**Ecm1 (Extracellular matrix protein 1), Mus musculus**

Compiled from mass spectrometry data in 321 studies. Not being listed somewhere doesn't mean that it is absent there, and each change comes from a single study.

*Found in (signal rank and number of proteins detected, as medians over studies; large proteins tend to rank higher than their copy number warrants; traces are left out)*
ascites [rank 94 of 1500 (2 studies, 90 to 97)]
peritoneal exudate cells [rank 290 of 4700 (1 study)]
saliva [rank 240 of 2700 (1 study)]
synovial fluid [rank 210 of 2000 (1 study)]
cecal submucosal edema [rank 220 of 2100 (1 study)]
amniotic fluid [rank 120 of 530 (1 study)]
cerebrospinal fluid [rank 180 of 1100 (7 studies, 130 to 490)]
hepatoma cells [rank 520 of 8600 (1 study)]
lung fibroblasts [rank 500 of 7100 (1 study)]
peritoneal macrophages [rank 490 of 6800 (1 study)]
podocytes [rank 520 of 7400 (1 study)]
blood plasma [rank 130 of 450 (18 studies, middle half 110 to 150)]
blood serum [rank 150 of 520 (5 studies, 110 to 190)]
efferent mesenteric lymph [rank 140 of 350 (1 study)]
blood plasma (Mus musculus with Candida albicans) [rank 180 of 450 (1 study)]
thoracic aorta [rank 800 of 7900 (1 study)]
afferent mesenteric lymph [rank 170 of 330 (1 study)]
peritoneal mast cells [rank 630 of 4700 (1 study)]
mast cells [rank 750 of 6600 (1 study)]
paw skin [rank 770 of 6900 (2 studies, 680 to 860)]
Th2 cells [rank 880 of 7200 (1 study)]
bronchoalveolar lavage fluid [rank 450 of 1900 (2 studies, 190 to 700)]
Renca cells [rank 400 of 920 (1 study)]
C2C12 cells [rank 1100 of 7200 (1 study)]
aorta [rank 860 of 4000 (4 studies, 700 to 1200)]
sciatic nerve [rank 1100 of 6700 (4 studies, 780 to 1700)]
kidney abscess (Mus musculus with Staphylococcus aureus) [rank 630 of 2100 (1 study)]
tenocytes [rank 1100 of 6200 (1 study)]
E0771 cells [rank 1100 of 6000 (1 study)]
subcutaneous adipose tissue [rank 1100 of 6200 (2 studies, 330 to 1900)]
visceral adipose tissue [rank 1200 of 6300 (2 studies, 480 to 1900)]
subcutaneous white adipose tissue [rank 1200 of 6100 (3 studies, 680 to 1200)]
urine [rank 570 of 1300 (2 studies, 310 to 830)]
calvaria [rank 1100 of 4600 (1 study)]
orthotopic ovarian tumor [rank 530 of 930 (1 study)]
tendon [rank 860 of 2300 (1 study)]
blood myeloid cells [rank 1500 of 6000 (1 study)]
mammary xenograft tumor (Homo sapiens with Mus musculus) [rank 1700 of 8100 (1 study)]
right atrium [rank 1400 of 5500 (2 studies, 1300 to 1600)]
gonadal adipose tissue [rank 1600 of 6400 (1 study)]
stomach [rank 1800 of 7700 (3 studies, 1500 to 2200)]
aortic arch [rank 910 of 1900 (2 studies, 850 to 960)]
blood basophils [rank 1300 of 3700 (1 study)]
epididymal white adipose tissue [rank 1600 of 5500 (4 studies, 1400 to 2100)]
skin [rank 1100 of 2700 (3 studies, 830 to 2300)]
Th17 cells [rank 1500 of 4600 (2 studies, 1100 to 1800)]
pericytes [rank 1600 of 5000 (1 study)]
fetal liver HSPCs [rank 1400 of 3800 (1 study)]
pancreatic epithelial cells [rank 1700 of 5400 (1 study)]
ovary [rank 1900 of 6900 (2 studies, 1100 to 2800)]
superior mesenteric artery [rank 1200 of 2400 (1 study)]
fibroblasts [rank 2100 of 7900 (1 study)]
NIH-3T3 cells [rank 1800 of 5700 (5 studies, 1100 to 3600)]
left atrium [rank 1900 of 5300 (2 studies, 1800 to 2000)]
aortic root [rank 1300 of 2400 (1 study)]
heart left ventricle [rank 1800 of 4700 (2 studies, 880 to 2700)]
Hepa 1-6 cells [rank 2100 of 6100 (2 studies, 1800 to 2400)]
diaphragm [rank 2100 of 6100 (1 study)]
lung [rank 2200 of 6300 (15 studies, middle half 1600 to 3000)]
marginal zone B cells [rank 2000 of 4900 (1 study)]
splenic marginal zone B cells [rank 2000 of 4900 (1 study)]
CLU177 cells [rank 1800 of 4100 (1 study)]
glomerulus [rank 2300 of 6200 (4 studies, 1100 to 3200)]
forepaw [rank 1800 of 3500 (1 study)]
liver [rank 2200 of 5300 (60 studies, middle half 1700 to 2500)]
kidney glomerulus [rank 2900 of 8800 (1 study)]
adipose tissue [rank 2500 of 6500 (1 study)]
spleen [rank 2700 of 7800 (8 studies, middle half 2400 to 3000)]
C2C12 myotubes [rank 2300 of 5400 (2 studies, 2200 to 2300)]
calvarial osteoblasts [rank 2200 of 4800 (1 study)]
liver-recruited macrophages [rank 2200 of 4600 (1 study)]
spinal cord macrophages [rank 3000 of 8400 (1 study)]
hepatocytes [rank 2000 of 3900 (3 studies, 1700 to 2300)]
RAW264.7 cells [rank 1700 of 2800 (1 study)]
skin fibroblasts [rank 2400 of 5400 (1 study)]
GT1-7 cells [rank 2000 of 3700 (1 study)]
embryonic fibroblasts [rank 2700 of 6400 (17 studies, middle half 1700 to 3100)]
large intestine [rank 2900 of 7300 (1 study)]
kidney [rank 2700 of 6600 (11 studies, middle half 2400 to 3800)]
NCU10K cells [rank 2000 of 3600 (1 study)]
KP-1 cells [rank 2100 of 3600 (1 study)]
heart [rank 2400 of 4700 (14 studies, middle half 2200 to 2700)]
MPC3 cells [rank 1800 of 2500 (1 study)]
nucleus pulposus [rank 2300 of 4300 (1 study)]
KPK cells [rank 2200 of 3700 (1 study)]
lymph node fibroblastic reticular cells [rank 1900 of 2800 (1 study)]
lung tumor [rank 2700 of 5500 (1 study)]
liver sinusoidal endothelial cells [rank 3000 of 6500 (1 study)]
primary myoblasts [rank 2500 of 4100 (1 study)]
brown adipose tissue [rank 3000 of 6000 (5 studies, 2000 to 3800)]
right ventricle [rank 2800 of 4900 (3 studies, 2500 to 3100)]
left ventricle [rank 2800 of 4900 (4 studies, 2400 to 3200)]
MEF cells [rank 2800 of 5100 (1 study)]
glomeruli [rank 3900 of 9700 (1 study)]
skeletal muscle [rank 3000 of 5600 (4 studies, 1500 to 5700)]
brain [rank 3800 of 8800 (2 studies, 2500 to 5000)]
soleus muscle [rank 2600 of 4200 (3 studies, 1100 to 2700)]
sperm [rank 2600 of 4200 (1 study)]
mIMCD3 cells [rank 3100 of 5500 (1 study)]
CD4+ T cells [rank 3500 of 7100 (5 studies, 3300 to 4300)]
sublingual gland [rank 2600 of 3900 (1 study)]
lymph node T cells [rank 3600 of 7000 (1 study)]
gonadal white adipocytes [rank 3700 of 7600 (1 study)]
submandibular gland [rank 2700 of 3900 (1 study)]
splenic red pulp macrophages [rank 3500 of 6400 (1 study)]
BV-2 cells [rank 3900 of 8100 (1 study)]
jejunum [rank 3800 of 7600 (2 studies, 2800 to 4900)]
lung adenocarcinoma cells [rank 3300 of 5500 (1 study)]
bone marrow [rank 4000 of 7600 (2 studies, 2600 to 5400)]
pelvis [rank 3600 of 6100 (1 study)]
small intestine [rank 3300 of 5200 (1 study)]
colon (Mus musculus with Citrobacter rodentium) [rank 3200 of 4700 (1 study)]
round spermatids [rank 3900 of 7000 (1 study)]
iKras PDAC cells [rank 3400 of 5100 (1 study)]
distal colon [rank 3700 of 6000 (1 study)]
forearm bone [rank 3800 of 6400 (1 study)]
intestine [rank 4300 of 7800 (2 studies, 4100 to 4500)]
testis [rank 4500 of 8400 (3 studies, 4000 to 5300)]
bone marrow-derived macrophages [rank 4100 of 7000 (4 studies, 3700 to 4800)]
ileum [rank 3900 of 6100 (1 study)]
cardiac outflow tract [rank 3900 of 6200 (1 study)]
hippocampus [rank 4200 of 6800 (1 study)]
primary neurons [rank 4900 of 9200 (1 study)]
proximal colon [rank 3900 of 5900 (1 study)]
cultured microglia [rank 4300 of 7000 (1 study)]
dorsal root ganglion [rank 4900 of 8800 (2 studies, 4400 to 5400)]
MH22a cells [rank 4200 of 6300 (1 study)]
pancreas [rank 4600 of 7400 (2 studies, 4500 to 4700)]
ML-1 cells [rank 4600 of 7100 (1 study)]
thymus [rank 4900 of 7900 (2 studies, 4900 to 5000)]
spermatocytes [rank 4600 of 7000 (1 study)]
pancreatic cancer cells [rank 4700 of 7100 (1 study)]
cortex [rank 4600 of 6700 (1 study)]
colon [rank 5200 of 7500 (3 studies, 1900 to 5300)]
IMG microglial cells [rank 5700 of 8300 (1 study)]

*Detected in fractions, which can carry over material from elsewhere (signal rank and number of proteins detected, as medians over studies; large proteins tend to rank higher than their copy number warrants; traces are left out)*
liver, extracellular matrix [rank 21 of 2800 (1 study)]
pancreatic cancer cells, culture medium [rank 26 of 2800 (1 study)]
prostate organoids, culture medium [rank 17 of 310 (1 study)]
embryonic fibroblasts, culture medium [rank 47 of 2300 (2 studies, 5 to 89)]
astrocytes, culture medium [rank 86 of 3400 (1 study)]
MC3T3-E1 osteoblasts, extracellular vesicles [rank 50 of 650 (1 study)]
cancer-associated fibroblasts, culture medium [rank 120 of 3400 (1 study)]
brain endothelial cells, culture medium [rank 100 of 2000 (1 study)]
blood serum, depleted of abundant proteins [rank 100 of 1700 (2 studies, 86 to 120)]
3T3-J2 fibroblasts, culture medium [rank 90 of 1100 (1 study)]
fibroblasts, culture medium [rank 130 of 1900 (2 studies, 49 to 220)]
blood plasma, extracellular vesicles [rank 120 of 1700 (2 studies, 70 to 180)]
dermal fibroblasts, culture medium [rank 74 of 510 (3 studies, 49 to 79)]
pancreatic cancer cell lines, culture medium [rank 96 of 650 (1 study)]
dermal microvascular endothelial cells, extracellular vesicles [rank 220 of 3300 (1 study)]
pancreatic ductal adenocarcinoma cells, integrin adhesion complexes [rank 82 of 420 (1 study)]
blood serum, glycoprotein enrichment [rank 110 of 600 (1 study)]
Renca cells, extracellular vesicles [rank 140 of 840 (1 study)]
C2C12 myotubes, culture medium [rank 200 of 1200 (1 study)]
reprogrammed hepatocytes, culture medium [rank 240 of 1700 (1 study)]
pancreas, extracellular matrix-enriched fraction [rank 220 of 1200 (1 study)]
SCLC cells, extracellular vesicles [rank 320 of 2300 (1 study)]
Tm1 cells, culture medium [rank 230 of 940 (1 study)]
Melan-a cells, culture medium [rank 220 of 850 (1 study)]
liver, mitochondria [rank 500 of 2000 (1 study)]
tail tendon, soluble fraction [rank 600 of 2600 (1 study)]
gonadal white adipocytes, culture medium [rank 1100 of 6900 (1 study)]
C2C12 cells, cytoplasm [rank 1300 of 6900 (1 study)]
heart, decellularized extracellular matrix [rank 780 of 2600 (1 study)]
brain endothelial cells, extracellular vesicles [rank 1200 of 4900 (1 study)]
small intestinal epithelial cells, membranes [rank 1800 of 6400 (1 study)]
liver, cytoplasm [rank 2000 of 6600 (1 study)]

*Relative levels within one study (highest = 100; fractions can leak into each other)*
right atrium 100, left atrium 62, right ventricle 35, left ventricle 32
liver 100, kidney 73, brain 37
subcutaneous white adipose tissue 100, liver 93, lung 84, skeletal muscle 66, down to brain 16
paw skin 100, sciatic nerve 74, dorsal root ganglion 9
fractions of 4T1 cells: 2800 g pellet 100, motile vesicles 98, small extracellular vesicles 82, large extracellular vesicles 38, down to blebbisomes 23

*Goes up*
conditioned medium of lethally irradiated mouse 3T3-J2 fibroblast feeder cells; low-quality vs standard-quality feeder layer, medium at 6 h: 18-fold (n=3)
conditioned medium of lethally irradiated mouse 3T3-J2 fibroblast feeder cells; low-quality vs standard-quality feeder layer, medium at 16 h: 11-fold (n=3)
amniotic fluid of mouse fetuses; day 17 vs day 15: 6-fold (n=3)
amniotic fluid of mouse fetuses; day 17 vs day 11: 4.7-fold (n=3)
aorta arch of adult male Ldlr-/- mice; high-fat diet vs normal chow diet: 1.6-fold (n=5)
aorta of Ldlr-deficient mice; high-fat diet vs regular chow diet, 3 months: 2.7-fold (n=4)
aorta of Ldlr-deficient mice; high-fat diet vs regular chow diet, 6 months: 3-fold (n=4)
whole aorta of Srf-floxed mice treated with tamoxifen; smooth muscle Srf knockout vs Cre-negative control: 1.6-fold (n=6)
primary B cells from mouse lymph nodes; activated vs naive: 6.6-fold (n=3)
CD19+ B cells sorted from lymph nodes of adult C57BL/6 mice; LPS and IL-4 (24 h) vs naive: 2.9-fold (n=3)
serum of mice; H. pylori gavage (4 weeks) vs water gavage: 1.7-fold (n=6)
bone marrow-derived macrophages differentiated in vitro with M-CSF from C57BL/6J mice; LPS plus dexamethasone vs LPS alone (24 h): 2.4-fold (n=4)
C2C12 mouse myoblast cell lysates; Igf2 GGCT motif deletion vs wild type: 2.3-fold
cerebrospinal fluid of mice; A30P alpha-synuclein transgenic vs wild type, at 18 months of age: 1.7-fold (n=6)
cerebrospinal fluid of mice; 18 months vs 3 months of age, A30P transgenic: 1.6-fold (n=6)
EpCAM+ colonic epithelial cells sorted from distal colon of C57BL/6 mice; C. rodentium-attached vs non-attached cells, wild-type infection at 6 dpi: 1.8-fold (n=3)
EpCAM+ colonic epithelial cells sorted from distal colon of C57BL/6 mice; C. rodentium-attached vs non-attached cells, CRM12 infection at 6 dpi: 1.5-fold (n=3)
mouse embryonic fibroblasts and early iPSC colonies during reprogramming with Yamanaka factors; CYLD-deficient vs wild-type, day 3 of reprogramming: 2.5-fold (n=3)
mouse embryonic fibroblasts; CLPP siRNA vs non-targeting control siRNA: 1.8-fold (n=4)
mouse embryonic fibroblasts; CLPP siRNA vs control, both treated with 1.5 mM IMT for 48 h: 1.6-fold (n=4)
epididymal visceral white adipose tissue of mice; 4 weeks high-fat diet then 4 weeks chow vs 8 weeks regular chow: 2.8-fold (n=5)
mouse EPP2 pancreatic cancer cells with doxycycline-induced Cas9; Ctu1 knockout vs control, both with 50 nM rapamycin: 1.6-fold (n=5)
heart tissue of mice; heterozygous Chchd10 mutant knock-in vs wild type: 1.5-fold (n=4)
mouse Hepa1-6 hepatoma cells; 6-AN/Cys@ZIF-8 (24 h) vs untreated: 2.1-fold (n=4)
kidney of C57BL/6J mice; 4 weeks vs 1 week of age: 2-fold (n=10)
liver of male C57BL/6 mice; CCl4 vs olive oil control: 1.3-fold (n=3)
lung tissue of mice; bleomycin vs saline, in Vcan heterozygous mice: 3.4-fold (n=3)
cultured primary mouse mast cells; IL-4 vs untreated: 1.7-fold (n=4)
cultured primary mouse mast cells; IgE and IL-4 vs untreated: 2.1-fold (n=4)
cultured primary mouse mast cells; IgE, IL-4 and IL-33 vs untreated: 1.7-fold (n=4)
mouse NIH-3T3 fibroblasts; valinomycin vs vehicle: 4.9-fold (n=3)
pancreas of mice; cerulein-induced acute pancreatitis vs sham: 2.5-fold (n=6)
sorted male germ cells from mouse testis; round spermatids vs late diplotene spermatocytes: 4.1-fold (n=3)
sciatic nerve of C57BL/6J mice; 14-week-old vs 4-week-old females: 1.7-fold (n=3)
sorted male germ cells from mouse testis; zygotene vs leptotene spermatocytes: 2.1-fold (n=3)
sorted male germ cells from mouse testis; early pachytene vs zygotene spermatocytes: 1.8-fold (n=3)
spleen of C57BL/6J mice; 4 weeks vs 1 week of age: 1.7-fold (n=10)
tears of adult female mice; Pax6+/- mutant vs Pax6+/+ control, basal tears: 1.7-fold (n=5)
24 h urine collections from adult LRP2(fl/fl);apoE-Cre mice; proximal tubule megalin deletion vs Cre-negative control, before cardiac arrest and CPR: 3.4-fold (n=2)

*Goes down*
mouse 661W photoreceptor-derived cells; 50 uM H2O2 for 12 h vs untreated: 1.4-fold (n=3)
secreted proteins in concentrated culture supernatant of mouse 9091 pancreatic cancer cells; trametinib plus nintedanib (3 days) vs untreated: quantified only in 9091 control (n=3)
secreted proteins in concentrated culture supernatant of mouse 9091 pancreatic cancer cells; trametinib plus nintedanib (7 days) vs untreated: quantified only in 9091 control (n=3)
blood plasma of C57BL/6 (Black) mice; 5 days after Trypanosoma brucei brucei infection vs before infection, in control Black mice: 3.3-fold (n=4)
blood plasma of haptoglobin-knockout mice; 5 days after Trypanosoma brucei brucei infection vs before infection, in haptoglobin-knockout mice: 2.3-fold (n=4)
blood plasma of C57BL/6 (Black) mice; 12 days after Trypanosoma brucei brucei infection vs before infection, in control Black mice: 3-fold (n=3)
blood plasma of haptoglobin-knockout mice; 12 days after Trypanosoma brucei brucei infection vs before infection, in haptoglobin-knockout mice: 1.7-fold (n=3)
small extracellular vesicles from mouse brain endothelial cells; 1 µM angiotensin II vs control: 1.9-fold (n=3)
bronchoalveolar lavage fluid of mice; LPS (48 h) vs unchallenged, mannose receptor knockout mice: 1.5-fold
primary CD4+ T cells from mice transduced with a Foxk1 vector vs primary CD4+ T cells from mice transduced with an empty vector; FOXK1 overexpression vs empty vector, both activated with CD3/CD28 for 24 h: 1.9-fold (n=4)
primary CD4+ T cells from mice transduced with a Foxk1 vector vs primary CD4+ T cells from mice transduced with an empty vector; FOXK1 overexpression vs empty vector, both activated with CD3/CD28 for 48 h: 1.7-fold (n=4)
primary CD4+ T cells from mice transduced with an empty vector; CD3/CD28 activation for 24 h vs non-stimulated, empty vector: 1.7-fold (n=4)
primary CD4+ T cells from mice transduced with an empty vector; CD3/CD28 activation for 48 h vs non-stimulated, empty vector: 1.7-fold (n=4)
cultured dorsal root ganglion explants of adult wild-type mice; oxaliplatin (50 uM, 48 h) vs vehicle: 1.8-fold (n=4)
cultured dorsal root ganglion explants of adult wild-type mice; oxaliplatin (25 uM, 48 h) vs vehicle: 1.6-fold (n=4)
mouse embryonic fibroblasts and early iPSC colonies during reprogramming with Yamanaka factors; day 3 vs day 0 of reprogramming, wild-type: 5-fold (n=3)
mouse embryonic fibroblasts and early iPSC colonies during reprogramming with Yamanaka factors; day 3 vs day 0 of reprogramming, CYLD-deficient: 3.2-fold (n=3)
mouse embryonic fibroblasts with non-phosphorylatable eIF2α (S51A, A/A); 200 nM halofuginone (5 h) vs untreated, in eIF2α A/A cells: 1.5-fold (n=2)
medium conditioned for 24 h by gonadal white adipose tissue adipocytes from high-fat-diet-fed mice; medium from Atg7 knockout adipocytes vs medium from wild type adipocytes, both on high-fat diet: 2.1-fold (n=4)
immortalized adult-derived mouse microglial (IMG) cells; Kdm5b knockout pool vs wild type, both with LPS for 24 h: 2.2-fold (n=3)
intestinal epithelial cells isolated from the colon of mice; wild-type Citrobacter rodentium infection vs uninfected: 1.5-fold (n=2)
Lin-negative leukemia stem cells sorted from spleens of leukemic mice; Slc6a6 (TauT) knockout vs wild type: 1.9-fold (n=5)
mitochondria isolated from liver of adult C3H/HeJ mice; DEN-induced tumor vs saline-treated liver: 3.2-fold (n=8)
mitochondria isolated from liver of adult C3H/HeJ mice; DEN-induced tumor vs nontumor tissue of DEN-treated mice: 3-fold (n=9)
livers of adult female mice after 24 h fasting; hepatocyte Tsc1 knockout vs wild type: 1.4-fold (n=4)
livers of adult female mice after 24 h fasting; hepatocyte Tsc1 knockout with RagA GTP vs wild type: 1.7-fold (n=4)
cytoplasmic fraction of livers from 3-month-old C57BL/6 mice; hepatocyte-specific Atg7 knockout vs control: 3.1-fold
quiescent primary lung fibroblasts from mice, grown to confluence in culture; 450 mOsm/l medium vs 350 mOsm/l control, both at 37 °C: 1.6-fold (n=2)
quiescent primary lung fibroblasts from mice, grown to confluence in culture; 32 °C vs 37 °C, both in 350 mOsm/l medium: 1.6-fold (n=2)
allograft tumors of mouse melanoma cells grown in C57BL/6 mice; Ndufs4 knockout vs non-targeting control: 1.4-fold (n=4)
mouse MIN6 pancreatic beta-cells; Tmed6 knockdown vs control: 2.3-fold (n=4)
NIH3T3 mouse fibroblast stable clones expressing human Erk1; Erk1 R84H vs wild-type Erk1, day 3: 1.7-fold (n=3)
conditioned medium of cultured pancreatic cancer cells derived from KPCP mouse tumors; BB94 vs DMSO: 1.7-fold (n=3)
cultured NG2-positive pericytes from mouse skin; siRNA knockdown vs negative control siRNA: 1.8-fold (n=3)
primary hepatocytes isolated from liver of adult male C57BL/6NTac mice and 2D-cultured vs liver of adult male C57BL/6NTac mice; 24 h 2D culture of primary hepatocytes vs whole liver: 9.2-fold (n=8)
in vitro differentiated Th17 T cells from mouse; Stat3 S727 mutant vs wild type: 4.8-fold (n=4)

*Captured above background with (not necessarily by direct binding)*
TurboID streptavidin pull-downs from mouse embryonic fibroblast cells; TurboID pull-down vs general negative control: 4-fold (n=5)
sciatic nerve axoplasm of mice, pulled down with biotinylated RNA; B2 SINE 5' fragment RNA pull-down vs biotin-only pull-down: 3.4-fold (n=3)
sciatic nerve axoplasm of mice, pulled down with biotinylated RNA; B2 SINE 3' fragment RNA pull-down vs biotin-only pull-down: 2.4-fold (n=3)

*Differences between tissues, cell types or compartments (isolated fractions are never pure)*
extracellular vesicles from mouse 4T1 breast cancer cells; MoVes vs large EVs: 2.2-fold higher (n=3)
Mus musculus; distal vs proximal colon epithelium: 1.6-fold higher (n=4)
Mus musculus; dorsal spinal cord vs dorsal root ganglia: quantified only in DRG (n=6)
Mus musculus; kidney vs brain: 1.9-fold higher (n=2)
Mus musculus nuclear extract; kidney vs liver, ZT4: 1.7-fold lower (n=3)
heart tissue of mice; left atrium vs left ventricle: 1.7-fold higher (n=3)
Mus musculus; liver vs brain: 2.6-fold higher (n=2)
Mus musculus; sorted mast cells vs total peritoneal exudate cells: 3-fold lower (n=6)
heart tissue of mice; right atrium vs right ventricle: 2.8-fold higher (n=3)

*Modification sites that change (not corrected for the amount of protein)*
S556 phosphorylation (Q61508): mouse 3T3-L1 adipocytes differentiated in culture; chronic insulin vs untreated, both insulin-stimulated: 2-fold higher (n=4)
S556 phosphorylation (Q61508): mouse 3T3-L1 adipocytes differentiated in culture; TNF vs untreated, both insulin-stimulated: 2.4-fold higher (n=4)
S556 phosphorylation (Q61508): mouse 3T3-L1 adipocytes differentiated in culture; TNF vs untreated, both unstimulated: 2.7-fold higher (n=4)
Y92 phosphorylation (Q61508): quiescent primary lung fibroblasts from mice, grown to confluence in culture; 450 mOsm/l medium vs 350 mOsm/l control, both at 37 °C: 1.5-fold lower (n=2)